**Liprin-beta-1 (Ppfibp1), Mus musculus**

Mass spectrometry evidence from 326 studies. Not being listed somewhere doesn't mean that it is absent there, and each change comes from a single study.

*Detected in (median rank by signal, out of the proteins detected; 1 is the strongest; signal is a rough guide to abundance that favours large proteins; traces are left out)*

* MH22a cells [rank 280 of 6300 (1 study)]
* E0771 cells [rank 270 of 6000 (1 study)]
* lung fibroblasts [rank 500 of 7100 (1 study)]
* CLU177 cells [rank 390 of 4100 (1 study)]
* B16-F10 cells [rank 540 of 7400 (1 study)]
* LLC cells [rank 540 of 5500 (1 study)]
* pericytes [rank 540 of 5000 (1 study)]
* glomeruli [rank 970 of 9700 (1 study)]
* fibroblasts [rank 810 of 6400 (2 studies, 320 to 1300)]
* ML-1 cells [rank 920 of 7000 (1 study)]
* Pfa1 cells [rank 720 of 4100 (1 study)]
* podocytes [rank 830 of 5500 (2 studies, 620 to 1000)]
* muscle satellite cells [rank 590 of 2700 (1 study)]
* diaphragm [rank 910 of 6100 (1 study)]
* cortical astrocytes [rank 970 of 6500 (1 study)]
* mesangial cells [rank 720 of 3500 (1 study)]
* skin fibroblasts [rank 1000 of 5400 (1 study)]
* reprogrammed hepatocytes [rank 900 of 3800 (1 study)]
* liver sinusoidal endothelial cells [rank 1200 of 6500 (1 study)]
* cardiac endothelial cells [rank 710 of 2100 (1 study)]
* NIH-3T3 cells [rank 1100 of 5300 (6 studies, 270 to 2000)]
* Hepa 1-6 cells [rank 1400 of 7800 (1 study)]
* bEnd.3 cells [rank 1200 of 5300 (2 studies, 1100 to 1200)]
* hepatoma cells [rank 1500 of 8600 (1 study)]
* iKras PDAC cells [rank 1200 of 5100 (1 study)]
* anterior presomitic mesoderm [rank 1500 of 7500 (1 study)]
* glomerular endothelial cells [rank 1100 of 4000 (1 study)]
* N9 microglia [rank 1400 of 6300 (1 study)]
* kidney glomerulus [rank 1700 of 8800 (1 study)]
* CT26 cells [rank 870 of 2100 (1 study)]
* Y1 cells [rank 1100 of 3400 (1 study)]
* forebrain [rank 1700 of 7600 (1 study)]
* somites [rank 1700 of 7500 (1 study)]
* calvarial osteoblasts [rank 1400 of 4800 (1 study)]
* B16 cells [rank 1500 of 5600 (1 study)]
* liver endothelial cells [rank 1300 of 4100 (1 study)]
* posterior presomitic mesoderm [rank 1800 of 7400 (1 study)]
* embryonic fibroblasts [rank 1500 of 5300 (24 studies, middle half 1100 to 2000)]
* lung [rank 1600 of 5700 (17 studies, middle half 1300 to 2300)]
* lung adenocarcinoma cells [rank 1600 of 5500 (1 study)]
* Pfa1 embryonic fibroblasts [rank 1100 of 2800 (1 study)]
* primary myoblasts [rank 1500 of 5000 (2 studies, 1500 to 1600)]
* hepatocytes [rank 1600 of 5300 (4 studies, 1200 to 2200)]
* MEF cells [rank 1600 of 5100 (1 study)]
* C2C12 myotubes [rank 1300 of 3700 (4 studies, 860 to 1800)]
* C2C12 cells [rank 1700 of 6100 (2 studies, 1200 to 2300)]
* kidney medullary cells [rank 1500 of 4200 (1 study)]
* tenocytes [rank 1800 of 6200 (1 study)]
* nucleus pulposus [rank 1500 of 4300 (1 study)]
* NCU10K cells [rank 1400 of 3600 (1 study)]
* aorta [rank 1600 of 4400 (3 studies, 1100 to 2300)]
* embryo head [rank 2100 of 7400 (1 study)]
* glomerulus [rank 1900 of 6100 (3 studies, 1300 to 2600)]
* subcutaneous adipose tissue [rank 2300 of 8700 (1 study)]
* thoracic aorta [rank 2200 of 7900 (1 study)]
* muscle stem cells [rank 2000 of 5900 (2 studies, 950 to 3000)]
* ovary [rank 2100 of 6900 (2 studies, 1800 to 2500)]
* colon epithelial cells [rank 2200 of 6800 (3 studies, 2100 to 4300)]
* spermatocytes [rank 2300 of 7000 (1 study)]
* gonadal adipose tissue [rank 2200 of 6400 (1 study)]
* small cell lung cancer cells [rank 2100 of 5700 (1 study)]
* gonadal white adipocytes [rank 2400 of 7600 (1 study)]
* epididymal white adipose tissue [rank 2000 of 5500 (4 studies, 1500 to 2600)]
* MPC3 cells [rank 1400 of 2500 (1 study)]
* 3T3-L1 adipocytes [rank 1500 of 3000 (1 study)]
* MutuDC cells [rank 2200 of 6400 (1 study)]
* cancer-associated fibroblasts [rank 2000 of 5500 (1 study)]
* cerebral microvessels [rank 1300 of 2300 (1 study)]
* heart [rank 2000 of 5100 (8 studies, middle half 1800 to 2700)]
* renal proximal tubule cells [rank 1300 of 2000 (1 study)]
* granulosa cells [rank 1600 of 3200 (1 study)]
* NSC-34 cells [rank 2300 of 6300 (1 study)]
* AML12 cells [rank 1800 of 4100 (3 studies, 1200 to 2200)]
* skin [rank 1500 of 2700 (3 studies, 1300 to 1900)]
* lymph node fibroblastic reticular cells [rank 1500 of 2800 (1 study)]
* brain endothelial cells [rank 1900 of 4300 (5 studies, 72 to 2800)]
* sciatic nerve [rank 2300 of 6400 (5 studies, 1600 to 3100)]
* stomach [rank 2500 of 7700 (3 studies, 1700 to 2900)]
* subcutaneous white adipose tissue [rank 2300 of 6100 (3 studies, 2200 to 3300)]
* KP-1 cells [rank 1800 of 3600 (1 study)]
* spermatogonia [rank 2300 of 5900 (2 studies, 2000 to 2600)]
* TtT/GF cells [rank 1300 of 2000 (1 study)]
* GT1-7 cells [rank 1800 of 3700 (1 study)]
* skeletal muscle [rank 1900 of 3800 (5 studies, 1400 to 4400)]
* visceral adipose tissue [rank 2500 of 6300 (2 studies, 2300 to 2600)]
* spinal cord neural stem cells [rank 2300 of 5400 (1 study)]
* KPK cells [rank 1900 of 3700 (1 study)]
* kidney tubules [rank 2400 of 6100 (2 studies, 2400 to 2500)]
* lung tumor-derived cells [rank 1400 of 2000 (1 study)]
* LM3 cells [rank 2400 of 5800 (1 study)]
* IMG microglial cells [rank 2900 of 7700 (2 studies, 2200 to 3600)]
* spleen [rank 2900 of 7800 (8 studies, middle half 2700 to 3200)]
* lung tumor [rank 2300 of 5000 (2 studies, 1600 to 3000)]
* heart left ventricle [rank 2400 of 5100 (2 studies, 2300 to 2400)]
* primary hepatocytes [rank 2400 of 4900 (2 studies, 1700 to 3000)]
* immortalized bone marrow-derived macrophages [rank 2400 of 5100 (3 studies, 2400 to 3400)]
* bone marrow-derived macrophages [rank 2800 of 6300 (5 studies, 550 to 4000)]
* dorsal root ganglion [rank 3100 of 7900 (3 studies, 1600 to 3900)]
* muscle [rank 2100 of 3500 (1 study)]
* embryo [rank 2700 of 5700 (1 study)]
* tendon [rank 1900 of 3000 (2 studies, 1500 to 2400)]
* pancreatic cancer cells [rank 3000 of 7100 (1 study)]
* liver [rank 2700 of 5700 (47 studies, middle half 2200 to 3500)]
* cortical GFP-negative cells [rank 2100 of 3200 (1 study)]
* intestine [rank 3200 of 7800 (2 studies, 1800 to 4600)]
* right atrium [rank 2700 of 5500 (2 studies, 2600 to 2900)]
* BV-2 cells [rank 2900 of 6200 (3 studies, 2800 to 3500)]
* left atrium [rank 2700 of 5300 (2 studies, 2400 to 3000)]
* forepaw [rank 2200 of 3500 (1 study)]
* mIMCD-3 cells [rank 2700 of 5100 (2 studies, 2400 to 3000)]
* head [rank 2900 of 5800 (1 study)]
* pluripotent stem cells [rank 3200 of 7000 (1 study)]
* B cells [rank 3300 of 7500 (1 study)]
* kidney [rank 3100 of 6600 (13 studies, middle half 2400 to 3600)]
* brown adipose tissue [rank 2800 of 5300 (6 studies, 2100 to 3800)]
* brain [rank 3400 of 7700 (6 studies, 2100 to 6100)]
* large intestine [rank 3400 of 7300 (1 study)]
* pancreatic islets [rank 3600 of 8400 (3 studies, 2800 to 5800)]
* embryonic stem cells [rank 2900 of 5300 (14 studies, middle half 2300 to 3400)]
* MIN6 cells [rank 3800 of 8300 (1 study)]
* Ba/F3 cells [rank 3000 of 5300 (2 studies, 2900 to 3200)]
* Th2 cells [rank 3500 of 7200 (1 study)]
* left ventricle [rank 2900 of 4900 (4 studies, 2700 to 3300)]
* Neuro-2a cells [rank 3500 of 6900 (3 studies, 2300 to 5200)]
* adipose tissue [rank 3400 of 6500 (1 study)]
* immortalized macrophages [rank 3000 of 4900 (1 study)]
* cardiac outflow tract [rank 3400 of 6200 (1 study)]
* small intestine [rank 3100 of 5200 (1 study)]
* quadriceps muscle [rank 2700 of 4000 (1 study)]
* pancreas [rank 3700 of 7400 (2 studies, 2300 to 5200)]
* cardiomyocytes [rank 3300 of 5800 (2 studies, 3200 to 3400)]
* circle of Willis [rank 2800 of 4000 (1 study)]
* RAW264.7 cells [rank 3400 of 5700 (2 studies, 3100 to 3700)]
* colon [rank 4300 of 8800 (3 studies, 4200 to 4600)]
* cultured microglia [rank 3900 of 7000 (1 study)]
* mini-oocytes [rank 3600 of 6000 (1 study)]
* bone marrow [rank 3700 of 6200 (1 study)]
* CGR8 cells [rank 3700 of 6000 (1 study)]
* activated CD4+ T cells [rank 3300 of 4800 (1 study)]
* right ventricle [rank 3300 of 4900 (3 studies, 3000 to 3400)]
* peritoneal macrophages [rank 3900 of 6800 (1 study)]
* pancreatic epithelial cells [rank 3600 of 5400 (1 study)]
* testis [rank 4700 of 7800 (4 studies, 3600 to 5700)]
* colon epithelium (Mus musculus with Citrobacter rodentium) [rank 4400 of 6300 (1 study)]
* intestinal epithelial cells [rank 4800 of 7300 (1 study)]
* striatum [rank 5400 of 8800 (1 study)]
* cerebral cortex [rank 4900 of 7200 (3 studies)]
* spinal cord macrophages [rank 5400 of 8400 (1 study)]

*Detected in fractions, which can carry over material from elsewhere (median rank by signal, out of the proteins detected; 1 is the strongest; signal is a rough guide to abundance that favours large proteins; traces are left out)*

* primary myoblasts, cytoplasm [rank 330 of 3800 (1 study)]
* dermal microvascular endothelial cells, extracellular vesicles [rank 380 of 3300 (1 study)]
* iKras PDAC cells, RNA-bound proteins (OOPS interface) [rank 490 of 2600 (1 study)]
* GT1-7 cells, mitochondria [rank 630 of 3400 (1 study)]
* RAW264.7 cells, phagosomes [rank 650 of 2800 (1 study)]
* E0771 LM2 cells, plasma membrane [rank 780 of 3300 (1 study)]
* C2C12 cells, cytoplasm [rank 1100 of 6900 (1 study)]
* embryonic fibroblasts, membranes [rank 910 of 3700 (1 study)]
* MH-S cells, extracellular vesicles [rank 1100 of 4300 (1 study)]
* lung, nuclear extract [rank 1600 of 7400 (1 study)]

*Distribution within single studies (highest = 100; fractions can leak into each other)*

* BV-2 cells 100, cultured microglia 61, microglia 1
* kidney 100, liver 98, brain 55
* lung 100, gonadal adipose tissue 77, subcutaneous white adipose tissue 70, kidney 69, down to brain 22
* dorsal root ganglion 100, sciatic nerve 97, paw skin 79, dorsal spinal cord 10
* fractions of 4T1 cells: small extracellular vesicles 100, large extracellular vesicles 96, blebbisomes 68, 2800 g pellet 55, down to motile vesicles 33

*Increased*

* primary B cells from mouse lymph nodes | activated vs naive | quantified only in Activated control (n=3)
* B cells purified from lymph nodes of adult C57BL/6 mice | anti-IgM + anti-CD40 (40 h) vs naive | quantified only in IgM + CD40 (n=3)
* B cells purified from lymph nodes of adult C57BL/6 mice | anti-IgM + anti-CD40 + IL-4 (40 h) vs naive | quantified only in IgM + CD40 + IL-4 (n=3)
* B cells purified from lymph nodes of adult C57BL/6 mice | anti-IgM + IL-4 (40 h) vs naive | quantified only in IgM + IL-4 (n=3)
* primary CD4+ T cells from mice transduced with an empty vector | CD3/CD28 activation for 48 h vs non-stimulated, empty vector | 1.6-fold (n=4)
* CD8+ T cells from wild-type mice | Foxk1 knockout vs wild type, CD3/CD28 stimulation for 24 h | 1.7-fold (n=4)
* EpCAM+ colonic epithelial cells sorted from distal colon of C57BL/6 mice | wild-type C. rodentium-attached cells (6 dpi) vs uninfected | 2.3-fold (n=3)
* EpCAM+ colonic epithelial cells sorted from distal colon of C57BL/6 mice | CRM12 C. rodentium-attached cells (6 dpi) vs uninfected | 2.1-fold (n=3)
* epididymal visceral white adipose tissue of mice | 8 weeks high-fat diet vs 8 weeks regular chow | 2.4-fold (n=5)
* heart of young mice | cardiac-specific Cox10 knockout vs wild type | 1.8-fold (n=5)
* intestinal epithelial cells isolated from the colon of mice | wild-type Citrobacter rodentium infection vs uninfected | 1.5-fold (n=2)
* kidney of adult male C57BL/6 mice | sepsis-associated acute kidney injury vs sepsis without kidney injury, both 24 h after LPS | 1.6-fold (n=6)
* cytoplasmic fraction of livers from 3-month-old C57BL/6 mice | hepatocyte-specific Atg7 knockout vs control | 2.2-fold
* quiescent primary lung fibroblasts from mice, grown to confluence in culture | 32 °C vs 37 °C, both in 350 mOsm/l medium | 1.3-fold (n=2)
* oocytes isolated from mouse ovaries | postnatal day 5 vs day 2 | 2.1-fold (n=6)
* pancreas of mice | cerulein-induced acute pancreatitis vs sham | 1.7-fold (n=6)
* primary hepatocytes isolated from liver of adult male C57BL/6NTac mice and 2D-cultured vs liver of adult male C57BL/6NTac mice | 24 h 2D culture of primary hepatocytes vs whole liver | 1.7-fold (n=8)
* right ventricle of adult mice | chronic hypoxia vs standard chow diet (normoxia) | 1.6-fold (n=4)
* sorted male germ cells from mouse testis | round spermatids vs late diplotene spermatocytes | 3.1-fold (n=3)
* superior mesenteric artery of 14-week-old mice | smooth muscle-specific LRP1 knockout vs wild type | 1.9-fold (n=4)
* testes of adult mice | Mov10l1 conditional knockout vs littermate control | 3.1-fold (n=5)
* testis of six-week-old male C57 mice | NHWD870 (4 mg/kg, 3 weeks) vs untreated | 1.3-fold (n=3)

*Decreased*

* mouse Ba/F3 cells expressing FLT3-ITD with the insertion in the juxtamembrane domain | quizartinib (24 h) vs untreated | 1.9-fold (n=4)
* mouse Ba/F3 cells expressing FLT3-ITD with the insertion in the tyrosine kinase domain | quizartinib (24 h) vs untreated | 1.7-fold (n=4)
* membrane fraction of bone marrow cells from INR leukemic mice cultured ex vivo | methyl beta-cyclodextrin (6 h) vs vehicle | 1.5-fold (n=3)
* mouse embryonic fibroblasts and early iPSC colonies during reprogramming with Yamanaka factors | day 3 vs day 0 of reprogramming, wild-type | 2.2-fold (n=3)
* mouse embryonic fibroblasts and early iPSC colonies during reprogramming with Yamanaka factors | day 3 vs day 0 of reprogramming, CYLD-deficient | 1.9-fold (n=3)
* mouse embryonic stem cell-derived gastruloids | 48 h vs 0 h | 1.8-fold (n=3)
* medium conditioned for 24 h by gonadal white adipose tissue adipocytes from high-fat-diet-fed mice | medium from Atg7 knockout adipocytes vs medium from wild type adipocytes, both on high-fat diet | 1.6-fold (n=4)
* RNA-crosslinked protein interface fraction (OOPS) of mouse iKras pancreatic ductal adenocarcinoma cells | Kras G12D induction (doxycycline 24 h) vs uninduced | 1.6-fold (n=6)
* whole lenses of postnatal day 1 C57BL/6J mice vs whole lenses of embryonic day 15.5 C57BL/6J mice | postnatal day 1 vs embryonic day 15.5, wild type | 1.4-fold (n=3)
* cultured primary mouse mast cells | IgE and IL-4 vs untreated | 1.6-fold (n=4)
* cultured primary mouse mast cells | IgE, IL-4 and IL-33 vs untreated | 1.5-fold (n=4)
* phagosomes isolated from RAW264.7 mouse macrophages | IFN-γ activation vs resting | 2.9-fold (n=3)
* back skin of adult mice | imiquimod with vehicle gel vs vehicle gel only | 1.7-fold (n=6)
* sorted male germ cells from mouse testis | early pachytene vs zygotene spermatocytes | 4.1-fold (n=3)

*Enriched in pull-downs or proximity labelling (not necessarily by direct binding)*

* streptavidin pull-downs of V5-FZD4-BioID from mouse bEnd.3 brain endothelial cells vs streptavidin pull-downs of GFP-BioID from mouse bEnd.3 brain endothelial cells | FZD4-BioID pull-down vs GFP-BioID pull-down | 4.2-fold (n=2)
* anti-ID4 pull-downs from mouse Comma-Dβ mammary epithelial cells vs anti-IgG pull-downs from mouse Comma-Dβ mammary epithelial cells | ID4 pull-down vs IgG control | 2-fold (n=6)
* anti-HDAC6 pull-downs from mouse fibroblast cells | HDAC6 pull-down in wild-type vs HDAC6 knockout cells, both infected with influenza A virus | 34-fold (n=3)
* streptavidin pull-downs from biotin-labelled mouse IMCD3 cells | cilia-targeted BioID2 vs BioID2 alone, both wild type | 2-fold (n=6, technical repeats)
* streptavidin pull-downs of biotinylated proteins from mouse im-PSC-C2 pancreatic fibroblasts | BirA*-ILK proximity labelling vs BirA* control | quantified only in ILK bait (n=3)
* streptavidin pull-downs of biotinylated proteins from mouse im-PSC-C2 pancreatic fibroblasts | BirA*-α-parvin proximity labelling vs BirA* control | quantified only in α-Parvin bait (n=3)
* anti-BMAL1, anti-CLOCK and control IgG chromatin pull-downs from crosslinked nuclear extracts of kidney of adult C57BL/6N mice | BMAL1 pull-down vs control IgG | quantified only in Kidney BMAL1 (n=4)
* chromatin immunoprecipitates from formaldehyde-crosslinked liver of C57BL/6N mice | BMAL1 pull-down vs IgG control, ZT7 | 6.8-fold (n=4)
* GST pull-downs from nuclear extracts of livers of adult male C57BL/6N mice | GST-Zfp697 pull-down vs GST alone | quantified only in GST-Zfp697 (n=3)
* chromatin immunoprecipitates from formaldehyde-crosslinked lung of C57BL/6N mice | BMAL1 pull-down vs IgG control, ZT4 | 13-fold (n=3)
* chromatin immunoprecipitates from formaldehyde-crosslinked lung of C57BL/6N mice | BMAL1 pull-down vs IgG control, ZT7 | 4.8-fold (n=3)
* anti-GFP pull-downs from mouse MIN6 cells expressing GFP-liprin-α1 vs anti-GFP pull-downs from mouse MIN6 cells expressing GFP | GFP-liprin-α1 pull-down vs GFP alone, basal glucose | quantified only in Liprin basal (n=3)
* pull-downs with biotinylated peptides from sciatic nerve axoplasm of mice | R4 peptide pull-down vs N4 control peptide pull-down | quantified only in R4 peptide (n=3)

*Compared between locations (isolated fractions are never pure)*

* extracellular vesicles from mouse 4T1 breast cancer cells | MoVes vs small EVs | 2.7-fold lower (n=3)
* extracellular vesicles from mouse 4T1 breast cancer cells | MoVes vs large EVs | 3.4-fold lower (n=3)
* Mus musculus | isolated brain endothelial cells vs full brain tissue | 50-fold higher (n=4)
* Mus musculus | dorsal spinal cord vs dorsal root ganglia | 9.8-fold lower (n=6)
* Mus musculus | kidney vs brain | 1.8-fold higher (n=2)
* Mus musculus | liver vs brain | 1.7-fold higher (n=2)
* Mus musculus nuclear extract | lung vs liver, ZT10 | 2.6-fold higher (n=3)
* Mus musculus | mesangial cells vs endothelial cells | 1.7-fold higher (n=5)
* heart tissue of mice | right atrium vs right ventricle | 1.7-fold higher (n=3)

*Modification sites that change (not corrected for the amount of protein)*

* S349 phosphorylation (Q8C8U0): ULK1/ULK2 double knockout mouse embryonic fibroblasts | human ULK1 re-expression vs vector control, both starved in HBSS | 9.1-fold higher (n=5)
* S355 phosphorylation (Q8C8U0): mouse Ba/F3 pro-B cells expressing JAK2 | ruxolitinib and EPO vs EPO alone, wild-type JAK2 | 1.9-fold lower (n=4)
* S37 phosphorylation (Q8C8U0): quiescent primary lung fibroblasts from mice, grown to confluence in culture | 32 °C vs 37 °C, both in 350 mOsm/l medium | 1.5-fold higher (n=2)
* S37 and/or S40 phosphorylation (Q8C8U0): mouse Ba/F3 pro-B cells expressing JAK2 V617F | Ybx1 shRNA knockdown vs non-targeting shRNA | 2.7-fold lower (n=4)
* S37 and/or S40 phosphorylation (Q8C8U0): mouse embryonic stem cells (E14TG2a) differentiated towards epiblast-like cells | 30 min of epiblast-like cell induction vs untreated | quantified only in 30 min (n=4)
* S40 phosphorylation (Q8C8U0): Erk1-knockout, Erk2-null mouse embryonic stem cells expressing analogue-sensitive Erk2 Q103A and inducible cRAF-ErT2 | 4OHT induction of cRAF-ErT2 (2 h) vs non-induced, both with DMSO | 1.6-fold higher (n=3)
* S40 phosphorylation (Q8C8U0): mouse NMuMG mammary epithelial cells stably expressing the indicated construct | Fgfr2 lacking exon 18 overexpression vs GFP | 6.9-fold higher (n=4)
* S40 phosphorylation (Q8C8U0): mouse NMuMG mammary epithelial cells stably expressing the indicated construct | Fgfr2 lacking exon 18 vs full-length Fgfr2 | 4.4-fold higher (n=4)
* S403 phosphorylation (Q8C8U0): ULK1/ULK2 double knockout mouse embryonic fibroblasts | human ULK1 re-expression vs vector control, both starved in HBSS | 4.6-fold higher (n=5)
* S403 phosphorylation (Q8C8U0): liver of mice | long-acting glucagon analogue vs vehicle, chow diet | 6.3-fold higher (n=4)
* S403 phosphorylation (Q8C8U0): quiescent primary lung fibroblasts from mice, grown to confluence in culture | 450 mOsm/l medium vs 350 mOsm/l control, both at 37 °C | 1.4-fold lower (n=2)
* S434 phosphorylation (Q8C8U0): ULK1/ULK2 double knockout mouse embryonic fibroblasts | human ULK1 re-expression vs vector control, both starved in HBSS | 12-fold higher (n=5)
* S435 phosphorylation (Q8C8U0): mouse Ba/F3 pro-B cells expressing JAK2 | JAK2 V617F vs wild-type JAK2, both untreated | 2.5-fold lower (n=4)
* S435 phosphorylation (Q8C8U0): mouse embryonic stem cells (E14TG2a) differentiated towards epiblast-like cells | 72 h of epiblast-like cell induction vs untreated | 1.7-fold higher (n=4)
* S484 phosphorylation (Q8C8U0): mouse NIH3T3 cell clones stably expressing human Erk1 | day 3 vs day 1 after plating, Erk1 R84H | 5.9-fold lower (n=3)
* S484 phosphorylation (Q8C8U0): mouse NIH3T3 cell clones stably expressing human Erk1 | BVD-523 vs no inhibitor, wild-type Erk1, day 3 | 2.8-fold lower (n=3)
* S484 phosphorylation (Q8C8U0): mouse NIH3T3 cell clones stably expressing human Erk1 | BVD-523 vs no inhibitor, Erk1 R84S, day 3 | 3.6-fold lower (n=3)
* S500 phosphorylation (Q8C8U0): 3T3-L1 adipocytes differentiated in culture from fibroblasts | insulin stimulation vs no insulin, both untreated | 1.5-fold lower (n=4)
* S500 phosphorylation (Q8C8U0): mouse Ba/F3 pro-B cells expressing JAK2 | ruxolitinib and EPO vs EPO alone, wild-type JAK2 | 1.7-fold lower (n=4)
* S500 phosphorylation (Q8C8U0): ULK1/ULK2 double knockout mouse embryonic fibroblasts | HBSS starvation (1 h) vs fed DMEM, in ULK1-re-expressing cells | 1.7-fold lower (n=5)
* S500 phosphorylation (Q8C8U0): mouse embryonic stem cells (E14TG2a) differentiated towards epiblast-like cells | 6 h of epiblast-like cell induction vs untreated | quantified only in 6 h (n=4)
* S500 phosphorylation (Q8C8U0): mouse NIH3T3 cell clones stably expressing human Erk1 | day 3 vs day 1 after plating, Erk1 R84H | 2.4-fold lower (n=3)
* S500 phosphorylation (Q8C8U0): mouse NIH3T3 cell clones stably expressing human Erk1 | BVD-523 vs no inhibitor, wild-type Erk1, day 3 | 2.2-fold lower (n=3)
* S500 phosphorylation (Q8C8U0): mouse NIH3T3 cell clones stably expressing human Erk1 | BVD-523 vs no inhibitor, Erk1 R84S, day 3 | 2.9-fold lower (n=3)
* S500 phosphorylation (Q8C8U0): mouse NMuMG mammary epithelial cells stably expressing the indicated construct | Fgfr2 lacking exon 18 overexpression vs GFP | 1.8-fold higher (n=4)
* S538 phosphorylation (Q8C8U0): mouse 3T3-L1 adipocytes differentiated in culture | dexamethasone vs untreated, both unstimulated | 1.7-fold lower (n=4)
* S538 phosphorylation (Q8C8U0): liver of mice | long-acting glucagon analogue vs vehicle, chow diet | 1.7-fold lower (n=4)
* S538 phosphorylation (Q8C8U0): mouse NMuMG mammary epithelial cells stably expressing the indicated construct | Fgfr2 lacking exon 18 overexpression vs GFP | 1.6-fold higher (n=4)
* S560 phosphorylation (Q8C8U0): mouse Ba/F3 pro-B cells expressing JAK2 | ruxolitinib and EPO vs EPO alone, wild-type JAK2 | 1.7-fold lower (n=4)
* S560 phosphorylation (Q8C8U0): mouse embryonic stem cells (E14TG2a) differentiated towards epiblast-like cells | 72 h of epiblast-like cell induction vs untreated | 2.7-fold higher (n=4)
* S560 phosphorylation (Q8C8U0): mouse embryonic stem cells grown in SILAC medium | etoposide (0.5 µM, 4 h) vs untreated | 1.9-fold higher (n=2)
* S560 phosphorylation (Q8C8U0): mouse NIH3T3 cell clones stably expressing human Erk1 | day 3 vs day 1 after plating, Erk1 R84H | 2-fold lower (n=3)
* S560 phosphorylation (Q8C8U0): mouse NIH3T3 cell clones stably expressing human Erk1 | BVD-523 vs no inhibitor, wild-type Erk1, day 3 | 2.8-fold lower (n=3)
* S560 phosphorylation (Q8C8U0): mouse NIH3T3 cell clones stably expressing human Erk1 | BVD-523 vs no inhibitor, Erk1 R84S, day 3 | 3.9-fold lower (n=3)
* S560 phosphorylation (Q8C8U0): mouse NMuMG mammary epithelial cells stably expressing the indicated construct | full-length Fgfr2 overexpression vs GFP | 1.6-fold higher (n=4)
* S560 phosphorylation (Q8C8U0): mouse NMuMG mammary epithelial cells stably expressing the indicated construct | Fgfr2 lacking exon 18 overexpression vs GFP | 2.4-fold higher (n=4)
* S595 phosphorylation (Q8C8U0): 3T3-L1 adipocytes differentiated in culture from fibroblasts | BCNU and auranofin (2 h) vs untreated, both stimulated with insulin | 1.5-fold higher (n=4)
* S595 phosphorylation (Q8C8U0): mouse NIH3T3 cell clones stably expressing human Erk1 | day 3 vs day 1 after plating, wild-type Erk1 | 1.8-fold lower (n=3)
* S595 phosphorylation (Q8C8U0): mouse NIH3T3 cell clones stably expressing human Erk1 | day 3 vs day 1 after plating, Erk1 R84H | 2.3-fold lower (n=3)
* S595 phosphorylation (Q8C8U0): mouse NIH3T3 cell clones stably expressing human Erk1 | BVD-523 vs no inhibitor, Erk1 R84S, day 3 | 4.9-fold lower (n=3)
* S753 phosphorylation (Q8C8U0): liver of mice | long-acting glucagon analogue vs vehicle, chow diet | 4.2-fold higher (n=4)
* S753 phosphorylation (Q8C8U0): liver of mice | long-acting glucagon analogue vs vehicle, wild type on high-fat diet | 3.1-fold higher (n=4)
* S753 phosphorylation (Q8C8U0): quiescent primary lung fibroblasts from mice, grown to confluence in culture | 32 °C vs 37 °C, both in 350 mOsm/l medium | 1.4-fold higher (n=2)
* S753 phosphorylation (Q8C8U0): mouse NIH3T3 cell clones stably expressing human Erk1 | day 3 vs day 1 after plating, Erk1 R84H | 2.3-fold higher (n=3)
* S753 phosphorylation (Q8C8U0): mouse NMuMG mammary epithelial cells stably expressing the indicated construct | full-length Fgfr2 overexpression vs GFP | 1.7-fold higher (n=4)
* S753 phosphorylation (Q8C8U0): mouse NMuMG mammary epithelial cells stably expressing the indicated construct | Fgfr2 lacking exon 18 vs full-length Fgfr2 | 1.7-fold lower (n=4)
* S753 phosphorylation (Q8C8U0): mouse NMuMG mammary epithelial cells stably expressing the indicated construct | Fgfr2 lacking exon 18 fused to Bicc1 vs full-length Fgfr2 fused to Bicc1 | 1.6-fold lower (n=3)
* S957 phosphorylation (Q8C8U0): mouse 3T3-L1 adipocytes differentiated in culture | TNF vs untreated, both unstimulated | 2-fold higher (n=4)
* S957 phosphorylation (Q8C8U0): mouse Ba/F3 pro-B cells expressing JAK2 | EPO vs untreated, wild-type JAK2 | 3.8-fold higher (n=4)
* S957 phosphorylation (Q8C8U0): mouse Ba/F3 pro-B cells expressing JAK2 | ruxolitinib and EPO vs EPO alone, wild-type JAK2 | 2.8-fold lower (n=4)
* S957 phosphorylation (Q8C8U0): mouse embryonic stem cells (E14TG2a) differentiated towards epiblast-like cells | 30 min of epiblast-like cell induction vs untreated | 16-fold higher (n=4)
* S957 phosphorylation (Q8C8U0): mouse embryonic stem cells (E14TG2a) differentiated towards epiblast-like cells | 1 h of epiblast-like cell induction vs untreated | 12-fold higher (n=4)
* S957 phosphorylation (Q8C8U0): mouse embryonic stem cells (E14TG2a) differentiated towards epiblast-like cells | 6 h of epiblast-like cell induction vs untreated | 5.9-fold higher (n=4)
* S957 phosphorylation (Q8C8U0): mouse embryonic stem cells (E14TG2a) differentiated towards epiblast-like cells | 72 h of epiblast-like cell induction vs untreated | 7.3-fold higher (n=4)
* S959 phosphorylation (Q8C8U0): mouse NMuMG mammary epithelial cells stably expressing the indicated construct | full-length Fgfr2 overexpression vs GFP | quantified only in Fgfr2-FL (n=4)
* S961 phosphorylation (Q8C8U0): mouse Ba/F3 pro-B cells expressing JAK2 | JAK2 V617F vs wild-type JAK2, both untreated | 4.3-fold higher (n=4)
* S961 phosphorylation (Q8C8U0): mouse Ba/F3 pro-B cells expressing JAK2 | EPO vs untreated, wild-type JAK2 | 2.3-fold higher (n=4)
* S961 phosphorylation (Q8C8U0): mouse Ba/F3 pro-B cells expressing JAK2 V617F | Ybx1 shRNA knockdown vs non-targeting shRNA | quantified only in Ybx1 knockdown (n=4)
* S961 phosphorylation (Q8C8U0): ULK1/ULK2 double knockout mouse embryonic fibroblasts | HBSS starvation (1 h) vs fed DMEM, in ULK1-re-expressing cells | 1.8-fold lower (n=5)
* S961 phosphorylation (Q8C8U0): mouse embryonic stem cells (E14TG2a) differentiated towards epiblast-like cells | 30 min of epiblast-like cell induction vs untreated | 7.8-fold higher (n=4)
* S967 phosphorylation (Q8C8U0): mouse 3T3-L1 adipocytes differentiated in culture | insulin (100 nM, 10 min) vs no insulin, in dexamethasone-treated cells | 4.2-fold lower (n=4)
* S967 phosphorylation (Q8C8U0): mouse 3T3-L1 adipocytes differentiated in culture | dexamethasone vs untreated, both insulin-stimulated | 7.7-fold lower (n=4)
* T398 phosphorylation (Q8C8U0): mouse 3T3-L1 adipocytes differentiated in culture | TNF vs untreated, both unstimulated | 3.6-fold lower (n=4)
* Y28 phosphotyrosine (Q8C8U0): mouse NMuMG mammary epithelial cells stably expressing the indicated construct | Fgfr2 lacking exon 18 vs full-length Fgfr2 | quantified only in Fgfr2-dE18 (n=3)